## Danio rerio ago3a (Protein argonaute-3) [A0A8M3ATW3]

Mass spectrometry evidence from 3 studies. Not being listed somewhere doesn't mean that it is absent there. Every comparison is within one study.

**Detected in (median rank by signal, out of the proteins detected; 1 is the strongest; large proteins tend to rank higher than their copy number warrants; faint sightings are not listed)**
* larval trunk; rank 490 of 6800 (1 study)
* PAC2 cells; rank 2400 of 6400 (1 study)
* embryo; rank 4800 of 7700 (1 study)